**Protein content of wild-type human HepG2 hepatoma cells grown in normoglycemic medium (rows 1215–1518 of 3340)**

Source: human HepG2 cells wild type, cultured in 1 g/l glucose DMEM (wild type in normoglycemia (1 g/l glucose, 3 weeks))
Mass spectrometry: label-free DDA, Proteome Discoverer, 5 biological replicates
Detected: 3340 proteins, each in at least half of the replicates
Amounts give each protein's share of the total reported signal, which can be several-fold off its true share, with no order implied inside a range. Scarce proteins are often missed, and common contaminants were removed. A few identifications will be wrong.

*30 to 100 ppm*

| symbol | protein id | name |
| --- | --- | --- |
| A1CF | Q9NQ94 | APOBEC1 complementation factor |
| AATF | Q9NY61 | Protein AATF |
| ABCC2 | Q92887 | ATP-binding cassette sub-family C member 2 |
| ABCE1 | P61221 | ATP-binding cassette sub-family E member 1 |
| ABI1 | Q8IZP0 | Abl interactor 1 |
| ACBD3 | Q9H3P7 | Golgi resident protein GCP60 |
| ACTC1 | P68032 | Actin, alpha cardiac muscle 1 |
| AGRN | O00468 | Agrin |
| AHSA1 | O95433 | Activator of 90 kDa heat shock protein ATPase homolog 1 |
| AKAP1 | Q92667 | A-kinase anchor protein 1, mitochondrial |
| ALDH9A1 | P49189 | 4-trimethylaminobutyraldehyde dehydrogenase |
| ALDOC | P09972 | Fructose-bisphosphate aldolase C |
| ANP32B | Q92688 | Acidic leucine-rich nuclear phosphoprotein 32 family member B |
| ANP32E | Q9BTT0 | Acidic leucine-rich nuclear phosphoprotein 32 family member E |
| AP1B1 | Q10567 | AP-1 complex subunit beta-1 |
| AP2B1 | P63010 | AP-2 complex subunit beta |
| AP3S1 | Q92572 | AP-3 complex subunit sigma-1 |
| APOA5 | Q6Q788 | Apolipoprotein A-V |
| ARFGAP1 | Q8N6T3 | ADP-ribosylation factor GTPase-activating protein 1 |
| ARFGAP2 | Q8N6H7 | ADP-ribosylation factor GTPase-activating protein 2 |
| ARG2 | P78540 | Arginase-2, mitochondrial |
| ARID1A | O14497 | AT-rich interactive domain-containing protein 1A |
| ARPC3 | O15145 | Actin-related protein 2/3 complex subunit 3 |
| ATP6V1D | Q9Y5K8 | V-type proton ATPase subunit D |
| BCL2L1 | Q07817 | Bcl-2-like protein 1 |
| BHMT | Q93088 | Betaine--homocysteine S-methyltransferase 1 |
| BLVRA | P53004 | Biliverdin reductase A |
| BLVRB | P30043 | Flavin reductase (NADPH) |
| BUB3 | O43684 | Mitotic checkpoint protein BUB3 |
| C8orf82 | Q6P1X6 | UPF0598 protein C8orf82 |
| CALM3 | P0DP25 | Calmodulin-3 |
| CAND1 | Q86VP6 | Cullin-associated NEDD8-dissociated protein 1 |
| CAPN1 | P07384 | Calpain-1 catalytic subunit |
| CAPZA2 | P47755 | F-actin-capping protein subunit alpha-2 |
| CCDC86 | Q9H6F5 | Coiled-coil domain-containing protein 86 |
| CCT6B | Q92526 | T-complex protein 1 subunit zeta-2 |
| CDK1 | P06493 | Cyclin-dependent kinase 1 |
| CDK11B | P21127 | Cyclin-dependent kinase 11B |
| CDK12 | Q9NYV4 | Cyclin-dependent kinase 12 |
| CEACAM1 | P13688 | Cell adhesion molecule CEACAM1 |
| CFL2 | Q9Y281 | Cofilin-2 |
| CHD4 | Q14839 | Chromodomain-helicase-DNA-binding protein 4 |
| CHMP1A | Q9HD42 | Charged multivesicular body protein 1a |
| CHORDC1 | Q9UHD1 | Cysteine and histidine-rich domain-containing protein 1 |
| CIAPIN1 | Q6FI81 | Anamorsin |
| CKB | P12277 | Creatine kinase B-type |
| CLU | P10909 | Clusterin |
| COA3 | Q9Y2R0 | Cytochrome c oxidase assembly factor 3 homolog, mitochondrial |
| COBLL1 | Q53SF7 | Cordon-bleu protein-like 1 |
| COG1 | Q8WTW3 | Conserved oligomeric Golgi complex subunit 1 |
| COPE | O14579 | Coatomer subunit epsilon |
| CPSF1 | Q10570 | Cleavage and polyadenylation specificity factor subunit 1 |
| CPT2 | P23786 | Carnitine O-palmitoyltransferase 2, mitochondrial |
| CPVL | Q9H3G5 | Probable serine carboxypeptidase CPVL |
| CRAT | P43155 | Carnitine O-acetyltransferase |
| CRKL | P46109 | Crk-like protein |
| CSNK2B | P67870 | Casein kinase II subunit beta |
| CTPS1 | P17812 | CTP synthase 1 |
| CWC15 | Q9P013 | Spliceosome-associated protein CWC15 homolog |
| CYB5R1 | Q9UHQ9 | NADH-cytochrome b5 reductase 1 |
| CYP51A1 | Q16850 | Lanosterol 14-alpha demethylase |
| DBI | P07108 | Acyl-CoA-binding protein |
| DBN1 | Q16643 | Drebrin |
| DCPS | Q96C86 | m7GpppX diphosphatase |
| DCTN2 | Q13561 | Dynactin subunit 2 |
| DDB1 | Q16531 | DNA damage-binding protein 1 |
| DDX18 | Q9NVP1 | ATP-dependent RNA helicase DDX18 |
| DDX19A | Q9NUU7 | ATP-dependent RNA helicase DDX19A |
| DDX56 | Q9NY93 | Probable ATP-dependent RNA helicase DDX56 |
| DNAJA1 | P31689 | DnaJ homolog subfamily A member 1 |
| DNAJC10 | Q8IXB1 | DnaJ homolog subfamily C member 10 |
| DTYMK | P23919 | Thymidylate kinase |
| DYNC1I2 | Q13409 | Cytoplasmic dynein 1 intermediate chain 2 |
| DYNC1LI1 | Q9Y6G9 | Cytoplasmic dynein 1 light intermediate chain 1 |
| EARS2 | Q5JPH6 | Nondiscriminating glutamyl-tRNA synthetase EARS2, mitochondrial |
| EBP | Q15125 | 3-beta-hydroxysteroid-Delta(8),Delta(7)-isomerase |
| EHD1 | Q9H4M9 | EH domain-containing protein 1 |
| EIF2B4 | Q9UI10 | Translation initiation factor eIF2B subunit delta |
| EIF3D | O15371 | Eukaryotic translation initiation factor 3 subunit D |
| EIF3E | P60228 | Eukaryotic translation initiation factor 3 subunit E |
| EIF3G | O75821 | Eukaryotic translation initiation factor 3 subunit G |
| EIF3L | Q9Y262 | Eukaryotic translation initiation factor 3 subunit L |
| ELP3 | Q9H9T3 | Elongator complex protein 3 |
| ENOPH1 | Q9UHY7 | Enolase-phosphatase E1 |
| ENSEMBL:ENSBTAP00000032840 | ENSEMBL:ENSBTAP00000032840 | (Bos taurus) similar to apolipoprotein B, partial |
| EPS8L2 | Q9H6S3 | Epidermal growth factor receptor kinase substrate 8-like protein 2 |
| EXOSC10 | Q01780 | Exosome complex component 10 |
| F11R | Q9Y624 | Junctional adhesion molecule A |
| FAHD2A | Q96GK7 | Oxaloacetate tautomerase FAHD2A, mitochondrial |
| FAM114A2 | Q9NRY5 | Protein FAM114A2 |
| FARP1 | Q9Y4F1 | FERM, ARHGEF and pleckstrin domain-containing protein 1 |
| FASTKD5 | Q7L8L6 | FAST kinase domain-containing protein 5, mitochondrial |
| FLOT2 | Q14254 | Flotillin-2 |
| G3BP2 | Q9UN86 | Ras GTPase-activating protein-binding protein 2 |
| GAA | P10253 | Lysosomal alpha-glucosidase |
| GCDH | Q92947 | Glutaryl-CoA dehydrogenase, mitochondrial |
| GIGYF2 | Q6Y7W6 | GRB10-interacting GYF protein 2 |
| GJB1 | P08034 | Gap junction beta-1 protein |
| GLDC | P23378 | Glycine dehydrogenase (decarboxylating), mitochondrial |
| GLMN | Q92990 | Glomulin |
| GLRX | P35754 | Glutaredoxin-1 |
| GMDS | O60547 | GDP-mannose 4,6 dehydratase |
| GMPR2 | Q9P2T1 | GMP reductase 2 |
| GOLM2 | Q6P4E1 | Protein GOLM2 |
| GPRC5C | Q9NQ84 | G-protein coupled receptor family C group 5 member C |
| GRHPR | Q9UBQ7 | Glyoxylate reductase/hydroxypyruvate reductase |
| GRSF1 | Q12849 | G-rich sequence factor 1 |
| GSTA2 | P09210 | Glutathione S-transferase A2 |
| GTF2F2 | P13984 | General transcription factor IIF subunit 2 |
| H2BC13 | Q99880 | Histone H2B type 1-L |
| HARS1 | P12081 | Histidine--tRNA ligase, cytoplasmic |
| HDAC1 | Q13547 | Histone deacetylase 1 |
| HEATR1 | Q9H583 | HEAT repeat-containing protein 1 |
| HLA-C | P10321 | HLA class I histocompatibility antigen, C alpha chain |
| HUWE1 | Q7Z6Z7 | E3 ubiquitin-protein ligase HUWE1 |
| IBA57 | Q5T440 | Iron-sulfur cluster assembly factor IBA57, mitochondrial |
| IDH3B | O43837 | Isocitrate dehydrogenase [NAD] subunit beta, mitochondrial |
| IKBIP | Q70UQ0 | Inhibitor of nuclear factor kappa-B kinase-interacting protein |
| IPO5 | O00410 | Importin-5 |
| IRS1 | P35568 | Insulin receptor substrate 1 |
| IST1 | P53990 | IST1 homolog |
| KIAA2013 | Q8IYS2 | Uncharacterized protein KIAA2013 |
| KLC4 | Q9NSK0 | Kinesin light chain 4 |
| KRAS | P01116 | GTPase KRas |
| KYAT3 | Q6YP21 | Kynurenine--oxoglutarate transaminase 3 |
| LAMP1 | P11279 | Lysosome-associated membrane glycoprotein 1 |
| LEMD2 | Q8NC56 | LEM domain-containing protein 2 |
| LRRFIP1 | Q32MZ4 | Leucine-rich repeat flightless-interacting protein 1 |
| LYAR | Q9NX58 | Cell growth-regulating nucleolar protein |
| MAGOH | P61326 | Protein mago nashi homolog |
| MAOA | P21397 | Amine oxidase [flavin-containing] A |
| MAOB | P27338 | Amine oxidase [flavin-containing] B |
| MARCHF5 | Q9NX47 | E3 ubiquitin-protein ligase MARCHF5 |
| MARS2 | Q96GW9 | Methionine--tRNA ligase, mitochondrial |
| MCM6 | Q14566 | DNA replication licensing factor MCM6 |
| MESD | Q14696 | LRP chaperone MESD |
| MGAT1 | P26572 | Alpha-1,3-mannosyl-glycoprotein 2-beta-N-acetylglucosaminyltransferase |
| MGST2 | Q99735 | Microsomal glutathione S-transferase 2 |
| MIX23 | Q4VC31 | Protein MIX23 |
| MPHOSPH10 | O00566 | U3 small nucleolar ribonucleoprotein protein MPP10 |
| MRPL12 | P52815 | Large ribosomal subunit protein bL12m |
| MRPL14 | Q6P1L8 | Large ribosomal subunit protein uL14m |
| MRPL16 | Q9NX20 | Large ribosomal subunit protein uL16m |
| MRPL19 | P49406 | Large ribosomal subunit protein bL19m |
| MRPL28 | Q13084 | Large ribosomal subunit protein bL28m |
| MRPL40 | Q9NQ50 | Large ribosomal subunit protein mL40 |
| MRPS31 | Q92665 | Small ribosomal subunit protein mS31 |
| MRPS35 | P82673 | Small ribosomal subunit protein mS35 |
| MRPS6 | P82932 | Small ribosomal subunit protein bS6m |
| MT-CO2 | P00403 | Cytochrome c oxidase subunit 2 |
| MTPN | P58546 | Myotrophin |
| MVD | P53602 | Diphosphomevalonate decarboxylase |
| MYBBP1A | Q9BQG0 | Myb-binding protein 1A |
| MYL12B | O14950 | Myosin regulatory light chain 12B |
| NAGPA | Q9UK23 | N-acetylglucosamine-1-phosphodiester alpha-N-acetylglucosaminidase |
| NAMPT | P43490 | Nicotinamide phosphoribosyltransferase |
| NAT10 | Q9H0A0 | RNA cytidine acetyltransferase |
| NCOA5 | Q9HCD5 | Nuclear receptor coactivator 5 |
| NDUFA2 | O43678 | NADH dehydrogenase [ubiquinone] 1 alpha subcomplex subunit 2 |
| NDUFB4 | O95168 | NADH dehydrogenase [ubiquinone] 1 beta subcomplex subunit 4 |
| NDUFB8 | O95169 | NADH dehydrogenase [ubiquinone] 1 beta subcomplex subunit 8, mitochondrial |
| NDUFB9 | Q9Y6M9 | NADH dehydrogenase [ubiquinone] 1 beta subcomplex subunit 9 |
| NDUFS2 | O75306 | NADH dehydrogenase [ubiquinone] iron-sulfur protein 2, mitochondrial |
| NDUFS3 | O75489 | NADH dehydrogenase [ubiquinone] iron-sulfur protein 3, mitochondrial |
| NDUFS7 | O75251 | NADH dehydrogenase [ubiquinone] iron-sulfur protein 7, mitochondrial |
| NEU1 | Q99519 | Sialidase-1 |
| NIPSNAP2 | O75323 | Protein NipSnap homolog 2 |
| NOP16 | Q9Y3C1 | Nucleolar protein 16 |
| NPLOC4 | Q8TAT6 | Nuclear protein localization protein 4 homolog |
| NSUN2 | Q08J23 | RNA cytosine C(5)-methyltransferase NSUN2 |
| NUBPL | Q8TB37 | Iron-sulfur cluster transfer protein NUBPL |
| NUDCD2 | Q8WVJ2 | NudC domain-containing protein 2 |
| NUDT5 | Q9UKK9 | ADP-sugar pyrophosphatase |
| NUP107 | P57740 | Nuclear pore complex protein Nup107 |
| NUP133 | Q8WUM0 | Nuclear pore complex protein Nup133 |
| NUP88 | Q99567 | Nuclear pore complex protein Nup88 |
| NXF1 | Q9UBU9 | Nuclear RNA export factor 1 |
| OAT | P04181 | Ornithine aminotransferase, mitochondrial |
| OPLAH | O14841 | 5-oxoprolinase |
| OSGEP | Q9NPF4 | tRNA N6-adenosine threonylcarbamoyltransferase |
| PACSIN3 | Q9UKS6 | Protein kinase C and casein kinase substrate in neurons protein 3 |
| PCCB | P05166 | Propionyl-CoA carboxylase beta chain, mitochondrial |
| PCYT2 | Q99447 | Ethanolamine-phosphate cytidylyltransferase |
| PDAP1 | Q13442 | 28 kDa heat- and acid-stable phosphoprotein |
| PDCD6 | O75340 | Programmed cell death protein 6 |
| PDXK | O00764 | Pyridoxal kinase |
| PDXP | Q96GD0 | Chronophin |
| PEPD | P12955 | Xaa-Pro dipeptidase |
| PEX14 | O75381 | Peroxisomal membrane protein PEX14 |
| PFAS | O15067 | Phosphoribosylformylglycinamidine synthase |
| PGM2 | Q96G03 | Phosphopentomutase |
| PICALM | Q13492 | Phosphatidylinositol-binding clathrin assembly protein |
| PIPOX | Q9P0Z9 | Peroxisomal sarcosine oxidase |
| PKP3 | Q9Y446 | Plakophilin-3 |
| PLLP | Q9Y342 | Plasmolipin |
| POLR1C | O15160 | DNA-directed RNA polymerases I and III subunit RPAC1 |
| POLR2B | P30876 | DNA-directed RNA polymerase II subunit RPB2 |
| PPP1CB | P62140 | Serine/threonine-protein phosphatase PP1-beta catalytic subunit |
| PPT1 | P50897 | Palmitoyl-protein thioesterase 1 |
| PRXL2A | Q9BRX8 | Peroxiredoxin-like 2A |
| PSMA3 | P25788 | Proteasome subunit alpha type-3 |
| PSMB2 | P49721 | Proteasome subunit beta type-2 |
| PSMC5 | P62195 | 26S proteasome regulatory subunit 8 |
| PSMD10 | O75832 | 26S proteasome non-ATPase regulatory subunit 10 |
| PSMD6 | Q15008 | 26S proteasome non-ATPase regulatory subunit 6 |
| PSMD7 | P51665 | 26S proteasome non-ATPase regulatory subunit 7 |
| PSMD8 | P48556 | 26S proteasome non-ATPase regulatory subunit 8 |
| PSME2 | Q9UL46 | Proteasome activator complex subunit 2 |
| PTK7 | Q13308 | Inactive tyrosine-protein kinase 7 |
| PYM1 | Q9BRP8 | Partner of Y14 and mago |
| RAB10 | P61026 | Ras-related protein Rab-10 |
| RAB5A | P20339 | Ras-related protein Rab-5A |
| RAB8A | P61006 | Ras-related protein Rab-8A |
| RABAC1 | Q9UI14 | Prenylated Rab acceptor protein 1 |
| RANBP3 | Q9H6Z4 | Ran-binding protein 3 |
| RAVER1 | Q8IY67 | Ribonucleoprotein PTB-binding 1 |
| RBBP6 | Q7Z6E9 | E3 ubiquitin-protein ligase RBBP6 |
| RDH14 | Q9HBH5 | Retinol dehydrogenase 14 |
| REEP5 | Q00765 | Receptor expression-enhancing protein 5 |
| RELN | P78509 | Reelin |
| RETSAT | Q6NUM9 | All-trans-retinol 13,14-reductase |
| RHOT1 | Q8IXI2 | Mitochondrial Rho GTPase 1 |
| RHOT2 | Q8IXI1 | Mitochondrial Rho GTPase 2 |
| RIDA | P52758 | 2-iminobutanoate/2-iminopropanoate deaminase |
| RMDN3 | Q96TC7 | Regulator of microtubule dynamics protein 3 |
| RNASET2 | O00584 | Ribonuclease T2 |
| RPL14 | P50914 | Large ribosomal subunit protein eL14 |
| RPL24 | P83731 | Large ribosomal subunit protein eL24 |
| RPL28 | P46779 | Large ribosomal subunit protein eL28 |
| RPL35A | P18077 | Large ribosomal subunit protein eL33 |
| RPL38 | P63173 | Large ribosomal subunit protein eL38 |
| RRP1 | P56182 | Ribosomal RNA processing protein 1 homolog A |
| RRP8 | O43159 | Ribosomal RNA-processing protein 8 |
| RRS1 | Q15050 | Ribosome biogenesis regulatory protein homolog |
| SCAMP4 | Q969E2 | Secretory carrier-associated membrane protein 4 |
| SCLY | Q96I15 | Selenocysteine lyase |
| SCO2 | O43819 | Protein SCO2 homolog, mitochondrial |
| SEC61G | P60059 | Protein transport protein Sec61 subunit gamma |
| SELENBP1 | Q13228 | Methanethiol oxidase |
| SEPTIN2 | Q15019 | Septin-2 |
| SERPINA5 | P05154 | Plasma serine protease inhibitor |
| SF3B6 | Q9Y3B4 | Splicing factor 3B subunit 6 |
| SFT2D3 | Q587I9 | Vesicle transport protein SFT2C |
| SGTA | O43765 | Small glutamine-rich tetratricopeptide repeat-containing protein alpha |
| SLC25A20 | O43772 | Mitochondrial carnitine/acylcarnitine carrier protein |
| SLC25A22 | Q9H936 | Mitochondrial glutamate carrier 1 |
| SMARCC1 | Q92922 | SWI/SNF complex subunit SMARCC1 |
| SMARCE1 | Q969G3 | SWI/SNF-related matrix-associated actin-dependent regulator of chromatin subfamily E member 1 |
| SMC1A | Q14683 | Structural maintenance of chromosomes protein 1A |
| SMCHD1 | A6NHR9 | Structural maintenance of chromosomes flexible hinge domain-containing protein 1 |
| SNAP23 | O00161 | Synaptosomal-associated protein 23 |
| SNRPA1 | P09661 | U2 small nuclear ribonucleoprotein A' |
| SNRPB2 | P08579 | U2 small nuclear ribonucleoprotein B'' |
| SNRPD1 | P62314 | Small nuclear ribonucleoprotein Sm D1 |
| SNX1 | Q13596 | Sorting nexin-1 |
| SORBS1 | Q9BX66 | Sorbin and SH3 domain-containing protein 1 |
| SPATS2L | Q9NUQ6 | SPATS2-like protein |
| SPCS2 | Q15005 | Signal peptidase complex subunit 2 |
| SRP54 | P61011 | Signal recognition particle subunit SRP54 |
| SRPRA | P08240 | Signal recognition particle receptor subunit alpha |
| SRRM1 | Q8IYB3 | Serine/arginine repetitive matrix protein 1 |
| SRSF11 | Q05519 | Serine/arginine-rich splicing factor 11 |
| STX7 | O15400 | Syntaxin-7 |
| SUMF2 | Q8NBJ7 | Inactive C-alpha-formylglycine-generating enzyme 2 |
| SUPT5H | O00267 | Transcription elongation factor SPT5 |
| SURF6 | O75683 | Surfeit locus protein 6 |
| SYMPK | Q92797 | Symplekin |
| TBCA | O75347 | Tubulin-specific chaperone A |
| THUMPD1 | Q9NXG2 | THUMP domain-containing protein 1 |
| TM9SF2 | Q99805 | Transmembrane 9 superfamily member 2 |
| TM9SF4 | Q92544 | Transmembrane 9 superfamily member 4 |
| TMA7 | Q9Y2S6 | Translation machinery-associated protein 7 |
| TMED5 | Q9Y3A6 | Transmembrane emp24 domain-containing protein 5 |
| TNPO1 | Q92973 | Transportin-1 |
| TPP1 | O14773 | Tripeptidyl-peptidase 1 |
| TRA2A | Q13595 | Transformer-2 protein homolog alpha |
| TRIM25 | Q14258 | E3 ubiquitin/ISG15 ligase TRIM25 |
| TSKU | Q8WUA8 | Tsukushi |
| TTC38 | Q5R3I4 | Tetratricopeptide repeat protein 38 |
| TUBB2A | Q13885 | Tubulin beta-2A chain |
| TWF2 | Q6IBS0 | Twinfilin-2 |
| TYMP | P19971 | Thymidine phosphorylase |
| UBE2K | P61086 | Ubiquitin-conjugating enzyme E2 K |
| UBFD1 | O14562 | Ubiquitin domain-containing protein UBFD1 |
| UBR4 | Q5T4S7 | E3 ubiquitin-protein ligase UBR4 |
| UBXN4 | Q92575 | UBX domain-containing protein 4 |
| UCHL5 | Q9Y5K5 | Ubiquitin carboxyl-terminal hydrolase isozyme L5 |
| USP14 | P54578 | Ubiquitin carboxyl-terminal hydrolase 14 |
| USP39 | Q53GS9 | Ubiquitin carboxyl-terminal hydrolase 39 |
| VCL | P18206 | Vinculin |
| VPS35 | Q96QK1 | Vacuolar protein sorting-associated protein 35 |
| WDR5 | P61964 | WD repeat-containing protein 5 |
| WFS1 | O76024 | Wolframin |
| WRNIP1 | Q96S55 | ATPase WRNIP1 |
| WTAP | Q15007 | Pre-mRNA-splicing regulator WTAP |
| XYLB | O75191 | Xylulose kinase |
| YTHDC1 | Q96MU7 | YTH domain-containing protein 1 |
| YTHDF2 | Q9Y5A9 | YTH domain-containing family protein 2 |
| YWHAG | P61981 | 14-3-3 protein gamma |
| ZC3H14 | Q6PJT7 | Zinc finger CCCH domain-containing protein 14 |
| ZFPL1 | O95159 | Zinc finger protein-like 1 |
| ZFR | Q96KR1 | Zinc finger RNA-binding protein |
| ZNF207 | O43670 | BUB3-interacting and GLEBS motif-containing protein ZNF207 |
| ZNF638 | Q14966 | Zinc finger protein 638 |